# Mus musculus Myoz2 – Myozenin-2

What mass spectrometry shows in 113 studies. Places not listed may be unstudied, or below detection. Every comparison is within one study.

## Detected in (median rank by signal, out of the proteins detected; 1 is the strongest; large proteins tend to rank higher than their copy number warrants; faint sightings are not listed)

• skeletal muscle fibers: no. 35 of 1500 (3 studies, 29 to 120)
• soleus muscle: no. 69 of 2700 (9 studies, middle half 67 to 72)
• left ventricle: no. 150 of 4700 (6 studies, 130 to 1400)
• muscle-tendon junction: no. 130 of 3400 (1 study)
• right ventricle: no. 180 of 4800 (4 studies, 130 to 900)
• heart: no. 150 of 3400 (38 studies, middle half 130 to 180)
• heart left ventricle: no. 150 of 2500 (8 studies, middle half 120 to 700)
• heart infarct border zone: no. 170 of 2900 (1 study)
• tendon: no. 190 of 3600 (1 study)
• right atrium: no. 270 of 5500 (2 studies, 110 to 440)
• cardiomyocytes: no. 160 of 1600 (4 studies, 130 to 160)
• diaphragm: no. 310 of 6100 (1 study)
• left atrium: no. 320 of 5300 (2 studies, 78 to 570)
• flexor digitorum brevis muscle: no. 210 of 1700 (1 study)
• skeletal muscle: no. 420 of 3600 (13 studies, middle half 260 to 600)
• gastrocnemius muscle: no. 410 of 2700 (7 studies, 280 to 1100)
• muscle: no. 480 of 3500 (2 studies, 430 to 540)
• aortic root: no. 490 of 2400 (1 study)
• quadriceps muscle: no. 560 of 3100 (3 studies, 510 to 580)
• tibialis anterior muscle: no. 470 of 1900 (4 studies, 390 to 560)
• triceps brachii muscle: no. 570 of 2000 (1 study)
• thoracic aorta: no. 1400 of 7900 (1 study)
• back skin: no. 1300 of 3600 (1 study)
• cardiac outflow tract: no. 1900 of 6200 (1 study)
• forepaw: no. 1500 of 3500 (1 study)
• lung: no. 2700 of 7000 (7 studies, 960 to 4300)
• brown adipose tissue: no. 2900 of 5200 (2 studies, 1800 to 4000)
• pelvis: no. 3800 of 6100 (1 study)

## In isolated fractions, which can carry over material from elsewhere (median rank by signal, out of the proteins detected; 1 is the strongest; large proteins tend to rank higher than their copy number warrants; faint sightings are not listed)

• heart, decellularized extracellular matrix: no. 100 of 2600 (1 study)
• heart, membranes: no. 140 of 4900 (1 study)
• skeletal muscle, insoluble fraction: no. 260 of 1800 (1 study)
• heart, mitochondria: no. 270 of 1900 (2 studies, 220 to 320)
• skeletal muscle, myofibrillar fraction: no. 210 of 1100 (1 study)
• heart left ventricle, soluble fraction: no. 580 of 5500 (1 study)
• lung, nuclear extract: no. 1700 of 7400 (1 study)

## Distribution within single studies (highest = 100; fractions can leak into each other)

• left atrium 100, right atrium 90, right ventricle 59, left ventricle 23
• heart 100, lung 34, skeletal muscle 26, liver 26, down to cerebellum 15
• heart 100, skeletal muscle 7, lung 1

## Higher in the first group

• primary myoblasts isolated from mouse gastrocnemius muscle and expanded in culture | ERK inhibitor (24 h) vs DMSO | quantified only in ERK inhibitor (n=3)

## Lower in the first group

• hearts of 26-day-old Bud23 fl/fl mice | Bud23 knockout (Mck-Cre) vs Cre-negative littermate control | 1.7-fold (n=3)
• ultrapure mitochondria isolated from hearts of 17-week-old mice | Ssbp1 knockout vs control | 3.4-fold (n=5)
• heart tissue of mice | heterozygous Chchd10 mutant knock-in vs wild type | 1.4-fold (n=4)
• heart of young mice | cardiac-specific Cox10 knockout vs wild type | 1.5-fold (n=5)
• Percoll-purified mitochondria from hearts of mice | Lrpprc knockout vs control at 7 weeks of age | 3.8-fold (n=4)
• hearts of C57BL/6J mice | Ant1 knockout vs wild type | 2-fold (n=3)

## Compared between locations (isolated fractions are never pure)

• Mus musculus | heart vs skeletal muscle | 3.3-fold higher (n=4)
• heart tissue of mice | left atrium vs left ventricle | 3.9-fold higher (n=3)
• Mus musculus nuclear extract | lung vs liver, ZT10 | quantified only in Lung ZT10 (n=3)
• myosin-heavy-chain-immunolabeled, laser-microdissected skeletal muscle fibers from soleus and tibialis anterior of wild-type mice | type IIa vs type I fibers | 1.6-fold lower (n=13)
• myosin-heavy-chain-immunolabeled, laser-microdissected skeletal muscle fibers from soleus and tibialis anterior of wild-type mice | type IIb vs type I fibers | 23-fold lower (n=15)
• myosin-heavy-chain-immunolabeled, laser-microdissected skeletal muscle fibers from soleus and tibialis anterior of wild-type mice | type IIx vs type I fibers | 16-fold lower (n=13)
• myosin-heavy-chain-immunolabeled, laser-microdissected skeletal muscle fibers from soleus and tibialis anterior of wild-type mice | type IIx vs type IIb fibers | 2.3-fold higher (n=13)

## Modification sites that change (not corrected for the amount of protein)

• S227 phosphorylation (Q9JJW5): muscle bundles of mice | compound 258 (2 h) vs vehicle (2 h) | 2.9-fold higher (n=5)
• T111 phosphorylation (Q9JJW5): hearts of 15-week-old male FVB mice | ErbB2 knock-in with ERRα knockout vs wild type | 2.3-fold lower (n=5)